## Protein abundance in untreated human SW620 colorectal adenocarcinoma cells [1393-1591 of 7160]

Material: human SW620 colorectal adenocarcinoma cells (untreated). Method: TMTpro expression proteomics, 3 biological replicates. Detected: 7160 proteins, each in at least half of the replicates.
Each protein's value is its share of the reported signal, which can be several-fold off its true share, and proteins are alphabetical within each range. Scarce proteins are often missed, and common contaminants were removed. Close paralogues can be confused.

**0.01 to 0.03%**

| Symbol | Accession | Description |
| --- | --- | --- |
| ABI1 | Q8IZP0 | Abl interactor 1 |
| ACOT13 | Q9NPJ3 | Acyl-coenzyme A thioesterase 13 |
| AGL | P35573 | Glycogen debranching enzyme |
| AK3 | Q9UIJ7 | GTP:AMP phosphotransferase AK3, mitochondrial |
| AMPD2 | Q01433 | AMP deaminase 2 |
| AP2A1 | O95782 | AP-2 complex subunit alpha-1 |
| ARFGAP1 | Q8N6T3 | ADP-ribosylation factor GTPase-activating protein 1 |
| ARFGAP2 | Q8N6H7 | ADP-ribosylation factor GTPase-activating protein 2 |
| ARPC1A | Q92747 | Actin-related protein 2/3 complex subunit 1A |
| ARPC5L | Q9BPX5 | Actin-related protein 2/3 complex subunit 5-like protein |
| ATOX1 | O00244 | Copper transport protein ATOX1 |
| BAG6 | P46379 | Large proline-rich protein BAG6 |
| BLVRA | P53004 | Biliverdin reductase A |
| CAB39L | Q9H9S4 | Calcium-binding protein 39-like |
| CASKIN2 | Q8WXE0 | Caskin-2 |
| CCNB1 | P14635 | G2/mitotic-specific cyclin-B1 |
| CDK2 | P24941 | Cyclin-dependent kinase 2 |
| CENPF | P49454 | Centromere protein F |
| CHMP4A | Q9BY43 | Charged multivesicular body protein 4a |
| CKMT1A | P12532 | Creatine kinase U-type, mitochondrial |
| CLINT1 | Q14677 | Clathrin interactor 1 |
| CLPB | Q9H078 | Mitochondrial disaggregase |
| CLTB | P09497 | Clathrin light chain B |
| COX5B | P10606 | Cytochrome c oxidase subunit 5B, mitochondrial |
| CSRP1 | P21291 | Cysteine and glycine-rich protein 1 |
| CUL2 | Q13617 | Cullin-2 |
| CWC15 | Q9P013 | Spliceosome-associated protein CWC15 homolog |
| DBI | P07108 | Acyl-CoA-binding protein |
| DCAF13 | Q9NV06 | DDB1- and CUL4-associated factor 13 |
| DDX24 | Q9GZR7 | ATP-dependent RNA helicase DDX24 |
| DDX56 | Q9NY93 | Probable ATP-dependent RNA helicase DDX56 |
| DENR | O43583 | Density-regulated protein |
| DFFA | O00273 | DNA fragmentation factor subunit alpha |
| DHX30 | Q7L2E3 | ATP-dependent RNA helicase DHX30 |
| DNAJC19 | Q96DA6 | Mitochondrial import inner membrane translocase subunit TIM14 |
| DRAP1 | Q14919 | Dr1-associated corepressor |
| DRG1 | Q9Y295 | Developmentally-regulated GTP-binding protein 1 |
| DYNC1I2 | Q13409 | Cytoplasmic dynein 1 intermediate chain 2 |
| DYNC1LI2 | O43237 | Cytoplasmic dynein 1 light intermediate chain 2 |
| DYNLRB1 | Q9NP97 | Dynein light chain roadblock-type 1 |
| EIF3M | Q7L2H7 | Eukaryotic translation initiation factor 3 subunit M |
| EIF4A2 | Q14240 | Eukaryotic initiation factor 4A-II |
| EPS8L2 | Q9H6S3 | Epidermal growth factor receptor kinase substrate 8-like protein 2 |
| ERO1A | Q96HE7 | ERO1-like protein alpha |
| EXOSC7 | Q15024 | Exosome complex component RRP42 |
| FKBP10 | Q96AY3 | Peptidyl-prolyl cis-trans isomerase FKBP10 |
| FLOT1 | O75955 | Flotillin-1 |
| FTO | Q9C0B1 | Alpha-ketoglutarate-dependent dioxygenase FTO |
| GCSH | P23434 | Glycine cleavage system H protein, mitochondrial |
| GNAI3 | P08754 | Guanine nucleotide-binding protein G(i) subunit alpha-3 |
| GPT2 | Q8TD30 | Alanine aminotransferase 2 |
| GPX4 | P36969 | Phospholipid hydroperoxide glutathione peroxidase GPX4 |
| GRK2 | P25098 | Beta-adrenergic receptor kinase 1 |
| GTF2F1 | P35269 | General transcription factor IIF subunit 1 |
| HCCS | P53701 | Holocytochrome c-type synthase |
| HDGFL2 | Q7Z4V5 | Hepatoma-derived growth factor-related protein 2 |
| HEXA | P06865 | Beta-hexosaminidase subunit alpha |
| HIBADH | P31937 | 3-hydroxyisobutyrate dehydrogenase, mitochondrial |
| HMBS | P08397 | Porphobilinogen deaminase |
| HMGN1 | P05114 | Non-histone chromosomal protein HMG-14 |
| HMOX2 | P30519 | Heme oxygenase 2 |
| HSPA12A | O43301 | Heat shock 70 kDa protein 12A |
| HSPA14 | Q0VDF9 | Heat shock 70 kDa protein 14 |
| HSPBP1 | Q9NZL4 | Hsp70-binding protein 1 |
| ILKAP | Q9H0C8 | Integrin-linked kinase-associated serine/threonine phosphatase 2C |
| INTS13 | Q9NVM9 | Integrator complex subunit 13 |
| IST1 | P53990 | IST1 homolog |
| JPT2 | Q9H910 | Jupiter microtubule associated homolog 2 |
| KDM1A | O60341 | Lysine-specific histone demethylase 1A |
| KIF2C | Q99661 | Kinesin-like protein KIF2C |
| LAMP1 | P11279 | Lysosome-associated membrane glycoprotein 1 |
| LARP4 | Q71RC2 | La-related protein 4 |
| LMAN2 | Q12907 | Vesicular integral-membrane protein VIP36 |
| LSM12 | Q3MHD2 | Protein LSM12 |
| LSM4 | Q9Y4Z0 | U6 snRNA-associated Sm-like protein LSm4 |
| MAPK14 | Q16539 | Mitogen-activated protein kinase 14 |
| MBD3 | O95983 | Methyl-CpG-binding domain protein 3 |
| MFAP1 | P55081 | Microfibrillar-associated protein 1 |
| MPST | P25325 | 3-mercaptopyruvate sulfurtransferase |
| MRE11 | P49959 | Double-strand break repair protein MRE11 |
| MRPL1 | Q9BYD6 | Large ribosomal subunit protein uL1m |
| MRPL15 | Q9P015 | Large ribosomal subunit protein uL15m |
| MRPL47 | Q9HD33 | Large ribosomal subunit protein uL29m |
| MRPS23 | Q9Y3D9 | Small ribosomal subunit protein mS23 |
| MRPS26 | Q9BYN8 | Small ribosomal subunit protein mS26 |
| MRPS34 | P82930 | Small ribosomal subunit protein mS34 |
| MSI2 | Q96DH6 | RNA-binding protein Musashi homolog 2 |
| MTA1 | Q13330 | Metastasis-associated protein MTA1 |
| MYO18A | Q92614 | Unconventional myosin-XVIIIa |
| NAE1 | Q13564 | NEDD8-activating enzyme E1 regulatory subunit |
| NDRG3 | Q9UGV2 | Protein NDRG3 |
| NOC2L | Q9Y3T9 | Nucleolar complex protein 2 homolog |
| NOL11 | Q9H8H0 | Nucleolar protein 11 |
| NOL7 | Q9UMY1 | U3 small nucleolar RNA-associated protein NOL7 |
| NUDCD1 | Q96RS6 | NudC domain-containing protein 1 |
| NUP214 | P35658 | Nuclear pore complex protein Nup214 |
| OCIAD1 | Q9NX40 | OCIA domain-containing protein 1 |
| OSBPL8 | Q9BZF1 | Oxysterol-binding protein-related protein 8 |
| PAK1IP1 | Q9NWT1 | p21-activated protein kinase-interacting protein 1 |
| PCK2 | Q16822 | Phosphoenolpyruvate carboxykinase [GTP], mitochondrial |
| PCLAF | Q15004 | PCNA-associated factor |
| PDXK | O00764 | Pyridoxal kinase |
| PELO | Q9BRX2 | Protein pelota homolog |
| PKP3 | Q9Y446 | Plakophilin-3 |
| POLD1 | P28340 | DNA polymerase delta catalytic subunit |
| PPIL1 | Q9Y3C6 | Peptidyl-prolyl cis-trans isomerase-like 1 |
| PPP1R12A | O14974 | Protein phosphatase 1 regulatory subunit 12A |
| PPP4R2 | Q9NY27 | Serine/threonine-protein phosphatase 4 regulatory subunit 2 |
| PPP5C | P53041 | Serine/threonine-protein phosphatase 5 |
| PPP6R3 | Q5H9R7 | Serine/threonine-protein phosphatase 6 regulatory subunit 3 |
| PRMT3 | O60678 | Protein arginine N-methyltransferase 3 |
| PRPF31 | Q8WWY3 | U4/U6 small nuclear ribonucleoprotein Prp31 |
| PRPF4 | O43172 | U4/U6 small nuclear ribonucleoprotein Prp4 |
| PRRC2A | P48634 | Protein PRRC2A |
| PTGES2 | Q9H7Z7 | Prostaglandin E synthase 2 |
| PTPA | Q15257 | Serine/threonine-protein phosphatase 2A activator |
| PURB | Q96QR8 | Transcriptional regulator protein Pur-beta |
| PUS7 | Q96PZ0 | Pseudouridylate synthase 7 homolog |
| RAB18 | Q9NP72 | Ras-related protein Rab-18 |
| RAB5C | P51148 | Ras-related protein Rab-5C |
| RAD50 | Q92878 | DNA repair protein RAD50 |
| RBM12 | Q9NTZ6 | RNA-binding protein 12 |
| RBM27 | Q9P2N5 | RNA-binding protein 27 |
| REEP5 | Q00765 | Receptor expression-enhancing protein 5 |
| RIF1 | Q5UIP0 | Telomere-associated protein RIF1 |
| RPF2 | Q9H7B2 | Ribosome production factor 2 homolog |
| RPRD1B | Q9NQG5 | Regulation of nuclear pre-mRNA domain-containing protein 1B |
| RRP12 | Q5JTH9 | RRP12-like protein |
| SAFB2 | Q14151 | Scaffold attachment factor B2 |
| SART3 | Q15020 | Spliceosome associated factor 3, U4/U6 recycling protein |
| SCAF11 | Q99590 | Protein SCAF11 |
| SEH1L | Q96EE3 | Nucleoporin SEH1 |
| SEPHS1 | P49903 | Selenide, water dikinase 1 |
| SHMT1 | P34896 | Serine hydroxymethyltransferase, cytosolic |
| SLC12A2 | P55011 | Solute carrier family 12 member 2 |
| SMNDC1 | O75940 | Survival of motor neuron-related-splicing factor 30 |
| SNRPC | P09234 | U1 small nuclear ribonucleoprotein C |
| SOD2 | P04179 | Superoxide dismutase [Mn], mitochondrial |
| SP1 | P08047 | Transcription factor Sp1 |
| SPTLC1 | O15269 | Serine palmitoyltransferase 1 |
| SREK1 | Q8WXA9 | Splicing regulatory glutamine/lysine-rich protein 1 |
| SRP68 | Q9UHB9 | Signal recognition particle subunit SRP68 |
| SRPRB | Q9Y5M8 | Signal recognition particle receptor subunit beta |
| SRSF11 | Q05519 | Serine/arginine-rich splicing factor 11 |
| STK38L | Q9Y2H1 | Serine/threonine-protein kinase 38-like |
| STK4 | Q13043 | Serine/threonine-protein kinase 4 |
| STT3B | Q8TCJ2 | Dolichyl-diphosphooligosaccharide--protein glycosyltransferase subunit STT3B |
| SUMF2 | Q8NBJ7 | Inactive C-alpha-formylglycine-generating enzyme 2 |
| SWAP70 | Q9UH65 | Switch-associated protein 70 |
| TATDN1 | Q6P1N9 | Deoxyribonuclease TATDN1 |
| TECR | Q9NZ01 | Very-long-chain enoyl-CoA reductase |
| THUMPD1 | Q9NXG2 | THUMP domain-containing protein 1 |
| TIMM13 | Q9Y5L4 | Mitochondrial import inner membrane translocase subunit Tim13 |
| TJP1 | Q07157 | Tight junction protein 1 |
| TM9SF3 | Q9HD45 | Transmembrane 9 superfamily member 3 |
| TOP2B | Q02880 | DNA topoisomerase 2-beta |
| TRIR | Q9BQ61 | Telomerase RNA component interacting RNase |
| TRMT10C | Q7L0Y3 | tRNA methyltransferase 10 homolog C |
| TRMT112 | Q9UI30 | Multifunctional methyltransferase subunit TRM112-like protein |
| TUBG1 | P23258 | Tubulin gamma-1 chain |
| UBA3 | Q8TBC4 | NEDD8-activating enzyme E1 catalytic subunit |
| UBL4A | P11441 | Ubiquitin-like protein 4A |
| UFD1 | Q92890 | Ubiquitin recognition factor in ER-associated degradation protein 1 |
| UNC45A | Q9H3U1 | Protein unc-45 homolog A |
| UQCRFS1 | P47985 | Cytochrome b-c1 complex subunit Rieske, mitochondrial |
| USP10 | Q14694 | Ubiquitin carboxyl-terminal hydrolase 10 |
| USP22 | Q9UPT9 | Ubiquitin carboxyl-terminal hydrolase 22 |
| USP9X | Q93008 | Ubiquitin carboxyl-terminal hydrolase 9X |
| UTP18 | Q9Y5J1 | U3 small nucleolar RNA-associated protein 18 homolog |
| VPS4A | Q9UN37 | Vacuolar protein sorting-associated protein 4A |
| VTA1 | Q9NP79 | Vacuolar protein sorting-associated protein VTA1 homolog |
| WASHC2C | Q9Y4E1 | WASH complex subunit 2C |
| WDR43 | Q15061 | WD repeat-containing protein 43 |
| WDR70 | Q9NW82 | WD repeat-containing protein 70 |
| WDR74 | Q6RFH5 | WD repeat-containing protein 74 |
| YTHDF1 | Q9BYJ9 | YTH domain-containing family protein 1 |
| ZC3H11A | O75152 | Zinc finger CCCH domain-containing protein 11A |
| ZC3H14 | Q6PJT7 | Zinc finger CCCH domain-containing protein 14 |
| ZMPSTE24 | O75844 | CAAX prenyl protease 1 homolog |
| ZNF638 | Q14966 | Zinc finger protein 638 |
| ZW10 | O43264 | Centromere/kinetochore protein zw10 homolog |

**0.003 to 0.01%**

| Gene | Accession | Description |
| --- | --- | --- |
| ACP1 | P24666 | Low molecular weight phosphotyrosine protein phosphatase |
| ACSL3 | O95573 | Fatty acid CoA ligase Acsl3 |
| BOP1 | Q14137 | Ribosome biogenesis protein BOP1 |
| BYSL | Q13895 | Bystin |
| CAMK2D | Q13557 | Calcium/calmodulin-dependent protein kinase type II subunit delta |
| CBL | P22681 | E3 ubiquitin-protein ligase CBL |
| DNAAF5 | Q86Y56 | Dynein axonemal assembly factor 5 |
| ERH | P84090 | Enhancer of rudimentary homolog |
| MAP2K2 | P36507 | Dual specificity mitogen-activated protein kinase kinase 2 |
| NUFIP2 | Q7Z417 | FMR1-interacting protein NUFIP2 |
| NUP133 | Q8WUM0 | Nuclear pore complex protein Nup133 |
| POLR2H | P52434 | DNA-directed RNA polymerases I, II, and III subunit RPABC3 |
| PPP1R2 | P41236 | Protein phosphatase inhibitor 2 |
| PPP2R2A | P63151 | Serine/threonine-protein phosphatase 2A 55 kDa regulatory subunit B alpha isoform |
| PSME3IP1 | Q9GZU8 | PSME3-interacting protein |
| PTPN12 | Q05209 | Tyrosine-protein phosphatase non-receptor type 12 |
| SNRPD1 | P62314 | Small nuclear ribonucleoprotein Sm D1 |
| TCEAL4 | Q96EI5 | Transcription elongation factor A protein-like 4 |